Title: WDL2 (Protein WVD2-like 2) in Arabidopsis thaliana

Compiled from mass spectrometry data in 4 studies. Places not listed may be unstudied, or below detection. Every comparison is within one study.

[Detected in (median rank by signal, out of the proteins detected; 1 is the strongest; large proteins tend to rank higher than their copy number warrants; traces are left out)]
  whole plant  no. 3700 of 10000 (1 study)
  cell suspension culture  no. 3300 of 4800 (1 study)

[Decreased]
  8-day-old dark-grown seedlings of Arabidopsis thaliana | lon1-1 mutant vs wild type Col-0 | 2x (n=3)
  Arabidopsis thaliana plants | nitrogen starvation vs control with nitrogen, in atg8 nine-gene mutant | 1.6x (n=4)